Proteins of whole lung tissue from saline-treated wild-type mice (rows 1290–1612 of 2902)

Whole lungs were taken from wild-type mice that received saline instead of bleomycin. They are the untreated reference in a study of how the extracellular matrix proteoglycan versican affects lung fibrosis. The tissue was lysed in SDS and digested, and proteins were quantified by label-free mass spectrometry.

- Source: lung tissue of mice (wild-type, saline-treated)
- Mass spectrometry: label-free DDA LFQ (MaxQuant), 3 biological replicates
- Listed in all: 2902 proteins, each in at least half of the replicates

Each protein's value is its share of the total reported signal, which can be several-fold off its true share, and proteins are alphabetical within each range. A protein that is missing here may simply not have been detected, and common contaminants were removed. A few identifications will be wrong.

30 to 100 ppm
gene_name	protein
Aaas	Aladin
Abcb7	Iron-sulfur clusters transporter ABCB7, mitochondrial
Abcc3	ATP-binding cassette sub-family C member 3
Abcf2	ATP-binding cassette sub-family F member 2
Acaca	Acetyl-CoA carboxylase 1
Acin1	Apoptotic chromatin condensation inducer in the nucleus
Acot2/Acot1	Acyl-coenzyme A thioesterase 2, mitochondrial
Acot7	Cytosolic acyl coenzyme A thioester hydrolase
Acot9/Acot10	Acyl-coenzyme A thioesterase 9, mitochondrial
Acsf2	Medium-chain acyl-CoA ligase ACSF2, mitochondrial
Actr1b	Beta-centractin
Acvrl1	Activin receptor type-1-like
Adh5	Alcohol dehydrogenase class-3
Adk	Adenosine kinase
Afap1l1	Actin filament-associated protein 1-like 1
Afg3l2	Mitochondrial inner membrane m-AAA protease component AFG3L2
Agpat4	1-acyl-sn-glycerol-3-phosphate acyltransferase delta
Ak3	GTP:AMP phosphotransferase AK3, mitochondrial
Ank3	Ankyrin-3
Ano10	Anoctamin-10
Antxr2	Anthrax toxin receptor 2
Ap3m1	AP-3 complex subunit mu-1
App	Amyloid-beta precursor protein
Arcn1	Coatomer subunit delta
Arf5	ADP-ribosylation factor 5
Arfip1	Arfaptin-1
Arid1a	AT-rich interactive domain-containing protein 1A
Armc1	Armadillo repeat-containing protein 1
Arpc3	Actin-related protein 2/3 complex subunit 3
Ass1	Argininosuccinate synthase
Atad3a	ATPase family AAA domain-containing protein 3A
Atp1a2/Atp1a3	Sodium/potassium-transporting ATPase subunit alpha-2
Atp2b4	Plasma membrane calcium-transporting ATPase 4
Atp6v1e1	V-type proton ATPase subunit E 1
Cacybp	Calcyclin-binding protein
Capg	Macrophage-capping protein
Cask	Peripheral plasma membrane protein CASK
Cbx1	Chromobox protein homolog 1
Cbx5	Chromobox protein homolog 5
Cd44	CD44 antigen
Cd82	CD82 antigen
Cds2	Phosphatidate cytidylyltransferase 2
Ceacam1	Cell adhesion molecule CEACAM1
Ces1c	Carboxylesterase 1C
Chmp4b	Charged multivesicular body protein 4b
Chp1	Calcineurin B homologous protein 1
Chtop	Chromatin target of PRMT1 protein
Cisd2	CDGSH iron-sulfur domain-containing protein 2
Ckap5	Cytoskeleton-associated protein 5
Clec14a	C-type lectin domain family 14 member A
Cnp	2',3'-cyclic-nucleotide 3'-phosphodiesterase
Cnpy2	Protein canopy homolog 2
Col14a1	Collagen alpha-1(XIV) chain
Col4a4	Collagen alpha-4(IV) chain
Cops2	COP9 signalosome complex subunit 2
Copz1	Coatomer subunit zeta-1
Cox6a1	Cytochrome c oxidase subunit 6A1, mitochondrial
Cox7a2	Cytochrome c oxidase subunit 7A2, mitochondrial
Crnkl1	Crooked neck-like protein 1
Csnk2b	Casein kinase II subunit beta
Ctsb	Cathepsin B
Ctsc	Dipeptidyl peptidase 1
Ctsh	Pro-cathepsin H
Cttn	Src substrate cortactin
Cybc1	Cytochrome b-245 chaperone 1
Cyp2d22	Cytochrome P450
Daam1	Disheveled-associated activator of morphogenesis 1
Dbnl	Drebrin-like protein
Dctn4	Dynactin subunit 4
Ddx19a	ATP-dependent RNA helicase DDX19A
Ddx23	Probable ATP-dependent RNA helicase DDX23
Ddx46	Probable ATP-dependent RNA helicase DDX46
Dhrs4	Dehydrogenase/reductase SDR family member 4
Dhrs7b	Dehydrogenase/reductase SDR family member 7B
Dkc1	H/ACA ribonucleoprotein complex subunit DKC1
Dnaja2	DnaJ homolog subfamily A member 2
Dnajb4	DnaJ homolog subfamily B member 4
Dnajc5	DnaJ homolog subfamily C member 5
Dnpep	Aspartyl aminopeptidase
Dpm1	Dolichol-phosphate mannosyltransferase subunit 1
Dpt	Dermatopontin
Dync1li1	Cytoplasmic dynein 1 light intermediate chain 1
Ebp	3-beta-hydroxysteroid-Delta(8),Delta(7)-isomerase
Ech1	Delta(3,5)-Delta(2,4)-dienoyl-CoA isomerase, mitochondrial
Eci2	Enoyl-CoA delta isomerase 2
Efhd2	EF-hand domain-containing protein D2
Efnb1	Ephrin-B1
Efr3a	Protein EFR3 homolog A
Eif1/Eif1b	Eukaryotic translation initiation factor 1
Eif3b	Eukaryotic translation initiation factor 3 subunit B
Eif3e	Eukaryotic translation initiation factor 3 subunit E
Eif3h	Eukaryotic translation initiation factor 3 subunit H
Eif3i	Eukaryotic translation initiation factor 3 subunit I
Eif3j1/Eif3j2	Eukaryotic translation initiation factor 3 subunit J-A
Eif3l	Eukaryotic translation initiation factor 3 subunit L
Eif4g1	Eukaryotic translation initiation factor 4 gamma 1
Elmo1	Engulfment and cell motility protein 1
Eln	Elastin
Eloc	Elongin-C
Emc3	ER membrane protein complex subunit 3
Emc8	ER membrane protein complex subunit 8
Epcam	Epithelial cell adhesion molecule
Eps15	Epidermal growth factor receptor substrate 15
Erp29	Endoplasmic reticulum resident protein 29
Esd	S-formylglutathione hydrolase
Etf1	Eukaryotic peptide chain release factor subunit 1
Eva1b	Protein eva-1 homolog B
Fabp3	Fatty acid-binding protein, heart
Fam162a	Protein FAM162A
Fam177a1	Protein FAM177A1
Farsa	Phenylalanine--tRNA ligase alpha subunit
Fbln1	Fibulin-1
Fis1	Mitochondrial fission 1 protein
Fkbp2	Peptidyl-prolyl cis-trans isomerase FKBP2
Fkbp4	Peptidyl-prolyl cis-trans isomerase FKBP4
G3bp1	Ras GTPase-activating protein-binding protein 1
Gdi1	Rab GDP dissociation inhibitor alpha
Gdpd1	Lysophospholipase D GDPD1
Get3	ATPase GET3
Glipr2	Golgi-associated plant pathogenesis-related protein 1
Glod4	Glyoxalase domain-containing protein 4
Glrx3	Glutaredoxin-3
Glul	Glutamine synthetase
Golga2	Golgin subfamily A member 2
Grb2	Growth factor receptor-bound protein 2
Gsr	Glutathione reductase, mitochondrial
Gsto1	Glutathione S-transferase omega-1
Gstt3	Glutathione S-transferase theta-3
Hibadh	3-hydroxyisobutyrate dehydrogenase, mitochondrial
Hm13	Signal peptide peptidase
Hmgn2	Non-histone chromosomal protein HMG-17
Hpx	Hemopexin
Hsdl1	Inactive hydroxysteroid dehydrogenase-like protein 1
Hyal2	Hyaluronidase-2
Iars2	Isoleucine--tRNA ligase, mitochondrial
Ighm	Immunoglobulin heavy constant mu
Igtp	Immunity-related GTPase family M protein 3
Iigp1	Interferon-inducible GTPase 1
Ilf2	Interleukin enhancer-binding factor 2
Ipo9	Importin-9
Ist1	IST1 homolog
Itga2	Integrin alpha-2
Itgb3	Integrin beta-3
Itpr1	Inositol 1,4,5-trisphosphate-gated calcium channel ITPR1
Jcad	Junctional cadherin 5-associated protein
Kars1	Lysine--tRNA ligase
Kctd12	BTB/POZ domain-containing protein KCTD12
Kgd4	Alpha-ketoglutarate dehydrogenase component 4
Khdrbs1	KH domain-containing, RNA-binding, signal transduction-associated protein 1
Khsrp	Far upstream element-binding protein 2
Kpna4	Importin subunit alpha-3
Lama1	Laminin subunit alpha-1
Lamp3	Lysosome-associated membrane glycoprotein 3
Lancl1	Glutathione S-transferase LANCL1
Lasp1	LIM and SH3 domain protein 1
Lmf2	Lipase maturation factor 2
Loxl1	Lysyl oxidase homolog 1
Ltbp4	Latent-transforming growth factor beta-binding protein 4
Ltf	Lactotransferrin
Lyve1	Lymphatic vessel endothelial hyaluronic acid receptor 1
Magoh/Magohb	Protein mago nashi homolog
Map3k20	Mitogen-activated protein kinase kinase kinase 20
Map4k4	Traf2 and NCK-interacting protein kinase
Mboat7	Membrane-bound acylglycerophosphatidylinositol O-acyltransferase MBOAT7
Mccc1	Methylcrotonoyl-CoA carboxylase subunit alpha, mitochondrial
Mccc2	Methylcrotonoyl-CoA carboxylase beta chain, mitochondrial
Metap2	Methionine aminopeptidase 2
Micos13	MICOS complex subunit MIC13
Mob1a/Mob1b	MOB kinase activator 1A
Mogs	Mannosyl-oligosaccharide glucosidase
Mospd2	Motile sperm domain-containing protein 2
Mrc2	C-type mannose receptor 2
Mtco1	Cytochrome c oxidase subunit 1
Mtx1	Metaxin-1
Myct1	Myc target protein 1
Myo1f	Unconventional myosin-If
Myo5c	Unconventional myosin-Va
Nap1l4	Nucleosome assembly protein 1-like 4
Ncln	BOS complex subunit NCLN
Ndufa11	NADH dehydrogenase [ubiquinone] 1 alpha subcomplex subunit 11
Ndufa12	NADH dehydrogenase [ubiquinone] 1 alpha subcomplex subunit 12
Ndufa2	NADH dehydrogenase [ubiquinone] 1 alpha subcomplex subunit 2
Ndufc2	NADH dehydrogenase [ubiquinone] 1 subunit C2
Ndufs6	NADH dehydrogenase [ubiquinone] iron-sulfur protein 6, mitochondrial
Ndufs7	NADH dehydrogenase [ubiquinone] iron-sulfur protein 7, mitochondrial
Nipsnap2	Protein NipSnap homolog 2
Nostrin	Nostrin
Npc1	NPC intracellular cholesterol transporter 1
Npepps	Puromycin-sensitive aminopeptidase
Nsfl1c	NSFL1 cofactor p47
Nucb2	Nucleobindin-2
Nup155	Nuclear pore complex protein Nup155
Nup210	Nuclear pore membrane glycoprotein 210
Nup93	Nuclear pore complex protein Nup93
Ostc	Oligosaccharyltransferase complex subunit OSTC
Ostf1	Osteoclast-stimulating factor 1
Oxct1	Succinyl-CoA:3-ketoacid coenzyme A transferase 1, mitochondrial
Oxsr1	Serine/threonine-protein kinase OSR1
Pard6b	Partitioning defective 6 homolog beta
Parvb	Beta-parvin
Pcdh1	Protocadherin 1
Pcmt1	Protein-L-isoaspartate(D-aspartate) O-methyltransferase
Pcyt1a/Pcyt1b	Choline-phosphate cytidylyltransferase A
Pf4	Platelet factor 4
Pigs	GPI-anchor transamidase component PIGS
Pkp1	Plakophilin-1
Pkp2	Plakophilin-2
Plcb4	Phosphoinositide phospholipase C
Plg	Plasminogen
Plpp3	Phospholipid phosphatase 3
Poglut3	Protein O-glucosyltransferase 3
Ppm1f	Protein phosphatase 1F
Ppp2ca/Ppp2cb	Serine/threonine-protein phosphatase 2A catalytic subunit alpha isoform
Ppp2r2a	Serine/threonine-protein phosphatase 2A 55 kDa regulatory subunit B alpha isoform
Preb	Guanine nucleotide-exchange factor SEC12
Prep	Prolyl endopeptidase
Prkcd	Protein kinase C delta type
Prxl2a	Peroxiredoxin-like 2A
Psmb8	Proteasome subunit beta type-8
Psmc2	26S proteasome regulatory subunit 7
Psmc5	26S proteasome regulatory subunit 8
Psmd12	26S proteasome non-ATPase regulatory subunit 12
Psmd4	26S proteasome non-ATPase regulatory subunit 4
Psmd5	26S proteasome non-ATPase regulatory subunit 5
Psmd6	26S proteasome non-ATPase regulatory subunit 6
Psmd7	26S proteasome non-ATPase regulatory subunit 7
Ptges3	Prostaglandin E synthase 3
Ptgr3	Prostaglandin reductase-3
Ptpn1	Tyrosine-protein phosphatase non-receptor type 1
Purb	Transcriptional regulator protein Pur-beta
Pxn	Paxillin
Pzp	Pregnancy zone protein
Qars1	Glutamine--tRNA ligase
Rab31	Ras-related protein Rab-31
Rab35	Ras-related protein Rab-35
Rac2	Ras-related C3 botulinum toxin substrate 2
Rap2b	Ras-related protein Rap-2b
Rbbp7	Histone-binding protein RBBP7
Rbm14	RNA-binding protein 14
Rbm25	RNA-binding protein 25
Rbm8a	RNA-binding protein 8A
Rbp1	Retinol-binding protein 1
Rcc1	Regulator of chromosome condensation
Rcc2	Protein RCC2
Reep6	Receptor expression-enhancing protein 6
Rhoc	Rho-related GTP-binding protein RhoC
Rnf213	E3 ubiquitin-protein ligase RNF213
Rnps1	RNA-binding protein with serine-rich domain 1
Rock2	Rho-associated protein kinase 2
Rpl37a	Large ribosomal subunit protein eL43
Rps21	Small ribosomal subunit protein eS21
Rtn1	Reticulon-1
RTRAF	RNA transcription, translation and transport factor protein
Sarg	Specifically androgen-regulated gene protein
Sarnp	SAP domain-containing ribonucleoprotein
Sars1	Serine--tRNA ligase, cytoplasmic
Scamp3	Secretory carrier-associated membrane protein 3
Scd1/Scd3/Scd2	Acyl-CoA desaturase 1
Scfd1	Sec1 family domain-containing protein 1
Scnn1b	Epithelial sodium channel subunit beta
Scrib	Protein scribble homolog
Sec11a	Signal peptidase complex catalytic subunit SEC11A
Sec61a1	Protein transport protein Sec61 subunit alpha isoform 1
Sel1l	Protein sel-1 homolog 1
Serbp1	SERPINE1 mRNA-binding protein 1
Serpinb1a	Leukocyte elastase inhibitor A
Sf3b2	Splicing factor 3B subunit 2
Sgpl1	Sphingosine-1-phosphate lyase 1
Sirt2	NAD-dependent protein deacetylase sirtuin-2
Skp1	S-phase kinase-associated protein 1
Slc12a4	Solute carrier family 12 member 4
Slc25a35	Solute carrier family 25 member 35
Slc34a2	Sodium-dependent phosphate transport protein 2B
Slc44a1	Choline transporter-like protein 1
Slc9a1	Sodium/hydrogen exchanger 1
Slmap	Sarcolemmal membrane-associated protein
Snrpe	Small nuclear ribonucleoprotein E
Snrpn/Snrpb	Small nuclear ribonucleoprotein-associated protein N
Snx5	Sorting nexin-5
Sparcl1	SPARC-like protein 1
Spcs1	Signal peptidase complex subunit 1
Spon1	Spondin-1
Sptbn2	Spectrin beta chain
Srp68	Signal recognition particle subunit SRP68
Srp72	Signal recognition particle subunit SRP72
Srpra	Signal recognition particle receptor subunit alpha
Steap3	Metalloreductase STEAP3
Suclg2	Succinate--CoA ligase [GDP-forming] subunit beta, mitochondrial
Surf4	Surfeit locus protein 4
Tacstd2	Tumor-associated calcium signal transducer 2
Tfam	Transcription factor A, mitochondrial
Timm44	Mitochondrial import inner membrane translocase subunit TIM44
Timm50	Mitochondrial import inner membrane translocase subunit TIM50
Timp3	Metalloproteinase inhibitor 3
Tln2	Talin-2
Tm9sf4	Transmembrane 9 superfamily member 4
Tmem11	Transmembrane protein 11, mitochondrial
Tmem14c	Transmembrane protein 14C
Tmem256	Transmembrane protein 256
Tmx1	Thioredoxin-related transmembrane protein 1
Tnks1bp1	182 kDa tankyrase-1-binding protein
Tnni3	Troponin I, cardiac muscle
Tnnt3	Troponin T, fast skeletal muscle
Tnpo1	Transportin-1
Tollip	Toll-interacting protein
Tpt1	Translationally-controlled tumor protein
Trap1	Heat shock protein 75 kDa, mitochondrial
Trim3	Tripartite motif-containing protein 3
Trip10	Cdc42-interacting protein 4
Tspan9	Tetraspanin-9
Tspo	Translocator protein
Ttr	Transthyretin
Uaca	Uveal autoantigen with coiled-coil domains and ankyrin repeats
Ube2v1	Ubiquitin-conjugating enzyme E2 variant 1
Ufl1	E3 UFM1-protein ligase 1
Ugp2	UTP--glucose-1-phosphate uridylyltransferase
Vps29	Vacuolar protein sorting-associated protein 29
Vps36	Vacuolar protein-sorting-associated protein 36
Vti1b	Vesicle transport through interaction with t-SNAREs homolog 1B
Vtn	Vitronectin
Wasf2	Actin-binding protein WASF2
Znf22	Zinc finger protein 22
Zyx	Zyxin